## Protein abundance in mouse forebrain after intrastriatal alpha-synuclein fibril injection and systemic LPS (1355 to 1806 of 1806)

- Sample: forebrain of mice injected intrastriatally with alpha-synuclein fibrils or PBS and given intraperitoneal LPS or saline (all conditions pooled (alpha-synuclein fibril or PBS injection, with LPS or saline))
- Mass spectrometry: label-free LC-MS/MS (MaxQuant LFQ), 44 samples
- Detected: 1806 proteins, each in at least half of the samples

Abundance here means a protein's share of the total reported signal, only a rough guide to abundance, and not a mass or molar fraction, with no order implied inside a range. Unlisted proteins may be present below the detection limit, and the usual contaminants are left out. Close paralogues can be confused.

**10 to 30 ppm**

- Ablim1
- Acadsb
- Aco1
- Acot9/Acot10
- Adgrl1
- Adrm1
- Adsl
- Ahnak
- Aimp1
- Akr1b10
- Aldh1b1
- Aldh4a1
- Ampd2
- Anp32b
- Anxa2
- Ap1m1
- Ap3m2
- Apba1
- Arhgap44
- Arhgef2
- Arhgef7
- Asap1
- Aspa
- Astn1
- Atp1b3
- Atp5f1e
- Atp5mk
- Bag6
- Bola1
- Brsk2
- Btbd17
- C1qa
- Cald1
- Camk1d
- Camk4
- Camkk1
- Capns1
- Capza1
- Cars1
- Cask
- Cat
- Cd200
- Cd82
- Cdc42bpb
- Cep170b
- Chgb
- Chl1
- Chmp5
- Ciapin1
- Clybl
- Cmas
- Cnpy2
- Cntn2
- Cops6
- Cops9
- Cpne1
- Cpne5
- Cpsf6
- Crkl
- Crtc1
- Dclk2
- Ddx6
- Dhrs1
- Dhx9
- Dip2b
- Dpp10
- Dpp3
- Eif3h
- Eif3i
- Eif3j1/Eif3j2
- Elavl1
- Eml2
- Enah
- Enpp6
- Erc2
- Erlin2
- Etfdh
- Ethe1
- Fah
- FAM120A
- Fam136a
- Fam169a
- Fam98b
- Fbxl16
- Fech
- Fhl1
- Fkbp8
- Fsd1
- Gabbr2
- Glg1
- Gmpr
- Gna13
- Gripap1
- Grk2
- Grm2
- Grm5
- H1-5
- H2az2/H2az1
- Hdac2
- Hectd4
- Hip1r
- Hmgcl
- Hnrnpf
- Hnrnpul2
- Hook3
- Hp
- Hpcal1
- Hsd17b12
- Hsd17b8
- Hycc2
- Ilf2
- Irgq
- Isyna1
- Kars1
- Kcna1/Kcna3
- Kcnj10
- Kctd16
- Kras
- Lin7b
- Lnpk
- Lztfl1
- Macrod1
- Macroh2a1
- Map7d2
- Mapk10
- Mark1
- Mdp1
- Mecr
- Mgll
- Mmut
- Mpi
- Mpst
- Mrpl12
- Mtch2
- Mthfd1l
- Myo6
- Nae1
- Nampt
- Ncs1
- Ndel1
- Ndufa7
- Ndufb11
- Ndufb9
- Ndufc2
- Nectin1
- Nedd4
- Nfs1
- Nfu1
- Ngef
- Nisch
- Nit1
- Nit2
- Nlgn3
- Nmt1
- Nova2
- Ntrk2
- Nucks1
- Nudt10/Nudt11/Nudt4
- Oga
- Pak3
- Pakap
- Pck2
- Pcyox1
- Pdcd6
- Pde10a
- Pde1a
- Pdp1
- Penk
- Pgm3
- Pitpnc1
- Pitpnm1
- Pmm1
- Pnp
- Por
- Ppif
- Ppp1r12a
- Ppp2r5d
- Ppt1
- Prkcd
- Prkcsh
- Prpf19
- Psmd12
- Psmd14
- Ptbp2
- Ptprs
- Pycr2
- Pycr3
- Q8BHB7 Uncharacterized protein C16orf46 homolog
- Rab35
- Rab4b
- Rab8b
- Rabep1
- Rabggta
- Rangap1
- Rars1
- Rbbp9
- Rbm14
- Rbm3
- Rbx1
- Rdx
- Rgs6
- Rhog
- Rims1
- Rpl38
- Rpn2
- Rps9
- Ruvbl2
- Scamp3
- Scamp5
- Scrn3
- Sec23a
- Sec24c
- Selenbp1/Selenbp2
- Serpina1d
- Serpinb1a
- Sf1
- Sh3gl1
- Sh3gl3
- Sh3glb1
- Shroom2
- Sik3
- Slc27a4
- Slk
- Smap2
- Smpd3
- Snx5
- Snx6
- Sord
- Stard10
- Stk24
- Stk39
- Stum
- Suclg2
- Tagln
- Tagln2
- Tbcb
- Tecr
- Tfg
- Tigar
- Timm8b
- Tln1
- Tmod1
- Tmpo
- Tomm22
- Tpm4
- Tra2b
- Trap1
- Trim9
- Tsg101
- Tsn
- Tspan2
- U2af1
- U2af2
- Uba2
- Uba5
- Ubxn1
- Ufc1
- Upf1
- Vps52
- Wdr54
- Ykt6
- Zyx

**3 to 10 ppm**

- Abce1
- Abhd10
- Abhd14b
- Abracl
- Acan
- Actr10
- Acy1
- Agl
- Aimp2
- Aip
- Alad
- Aldh3a2
- Alyref/Alyref2
- Ankrd63
- Anp32e
- Api5
- Aprt
- Arhgap35
- Armc6
- Asah1
- Atat1
- Atg3
- Atl2
- Atxn10
- Atxn2
- Atxn2l
- Bcr
- Bpgm
- C2cd4c
- Camk2n1
- Carmil2
- Cep170
- Ces1c
- Cetn2
- Chmp3
- Chmp6
- Chp1
- Cirbp
- Clasp1
- Clint1
- Clptm1
- Cnksr2
- Comt
- Copa
- Copb1
- Cops5
- Copz1
- Cpsf7
- Cryl1
- Csnk2a2
- Cstf2
- Cul4b
- Cul5
- Cyfip1
- Cyria
- Dag1
- Dbt
- Dcps
- Ddah2
- Denr
- Dgkb
- Dhrs4
- Dnal1
- Efr3b
- Eif1b
- Eif2s2
- Eif3f
- Elavl4
- Emd
- Epha4
- Ephx2
- Etf1
- Exoc5
- Fbxo41
- Frrs1l
- Gabrb2
- Gak
- Gcsh
- Gga3
- Gnal
- Gorasp2
- Gria2
- Gstz1
- Gucy1b1
- Habp4
- Hcfc1
- Hnrnph3
- Hspb1
- Ipo9
- Isca1
- Itsn1
- Kcmf1
- Kif3a
- Ktn1
- Lhpp
- Lmnb2
- Lrrc7
- Lsm5
- Lyrm4
- Maob
- Map1s
- Map2k2
- Map7
- Mars1
- Mccc2
- Mcee
- Mcts1
- Me2
- Mff
- Mtarc2
- Mtdh
- Mtmr1
- Mug1
- Myh11
- Nlgn2
- Pafah1b3
- Pdpk1
- Plxna1
- Plxna4
- Ppm1f
- Ppm1g
- Ppp1r14a
- Ppp1r21
- Psmb3
- Psmd9
- Ptprd
- Puf60
- Rab11fip5
- Rab18
- Rabl6
- Ranbp3
- Rasgrf2
- Rbm8a
- Reps1
- Rgs10
- Rnf14
- Rnf214
- Rps15
- Rrbp1
- S100a16
- Sacm1l
- Serpina1b
- Serpinb6
- Sez6l2
- Sf3a3
- Sfxn1
- Sfxn5
- Sipa1l1
- Slc12a2
- Slc25a18
- Slc2a13
- Slc39a10
- Smarcc2
- Sms
- Sncg
- Snrpg
- Spag9
- Src
- Srpk2
- Stk32c
- Strn3
- Stx16
- Stxbp6
- Tbc1d24
- Tcea1
- Tiprl
- Tjp1
- Tpr
- Txndc5
- Uap1l1
- Uba3
- Ubr4
- Unc13a
- Usp9x
- Vps45
- Vps4a
- Vps51
- Wdr48
- Wfs1
- Wnk2
- Xpo1

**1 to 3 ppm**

- Abcb1a/Abcb1b
- Eif4g3
- Faah
- Fmn2
- Gabarapl1/Gabarap
- Gabrg2
- Osbpl1a
- Rilpl1
- Sec24b